Title: TG 18:0_34:4

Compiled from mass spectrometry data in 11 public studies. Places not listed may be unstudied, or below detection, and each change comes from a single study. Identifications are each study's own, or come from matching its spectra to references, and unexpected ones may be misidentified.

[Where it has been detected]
  blood plasma (Homo sapiens); 3 studies
  liver (Mus musculus); 2 studies
  blood serum (Homo sapiens); 1 study
  umbilical cord blood plasma (Homo sapiens); 1 study
  MCF-7 cells (Homo sapiens); 1 study
  T-47D cells (Homo sapiens); 1 study
  A549 cells (Homo sapiens); 1 study
  liver tumor (Mus musculus); 1 study
  white adipose tissue (Myotis lucifugus); 1 study

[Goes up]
  TLR2 ligand (48 h) vs no ligand, both preloaded with acetylated LDL, in bone marrow-derived macrophages from male C57BL/6J mice: 1.6-fold (n=4)
  TLR3 ligand (48 h) vs no ligand, both preloaded with acetylated LDL, in bone marrow-derived macrophages from male C57BL/6J mice: 4.8-fold (n=4)
  TLR4 ligand (48 h) vs no ligand, both preloaded with acetylated LDL, in bone marrow-derived macrophages from male C57BL/6J mice: 7.5-fold (n=4)
  TLR7 ligand (48 h) vs no ligand, both preloaded with acetylated LDL, in bone marrow-derived macrophages from male C57BL/6J mice: 4.5-fold (n=4)
  high fat diet vs control diet, both PBS injected, in liver of adult male C57BL/6N mice: 4-fold (n=4)
  giredestrant (1 nM, 7 days) vs DMSO, in human MCF-7 breast cancer cells: 1.9-fold (n=4)
  giredestrant plus palbociclib (7 days) vs DMSO, in human MCF-7 breast cancer cells: 4.6-fold (n=4)